Title: Tyrosine recombinase XerD (xerD), Pseudomonas aeruginosa [Q9HXQ6]

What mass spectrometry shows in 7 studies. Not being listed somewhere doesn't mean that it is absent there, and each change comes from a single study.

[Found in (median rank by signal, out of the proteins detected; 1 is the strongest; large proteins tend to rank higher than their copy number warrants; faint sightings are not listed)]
  cultured cells (Pseudomonas aeruginosa with Pseudomonas phage WCHPA-P1): no. 1200 of 3400 (1 study)
  cultured cells (Pseudomonas aeruginosa with Pseudomonas phage phiKZ): no. 1300 of 3300 (1 study)
  cultured cells: no. 2100 of 3500 (6 studies, 1200 to 3000)

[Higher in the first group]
  nutrient-replete growth vs 48 h nitrogen starvation — Pseudomonas aeruginosa UCBPP-PA14 cells in MOPS minimal medium — 1.6× (n=4)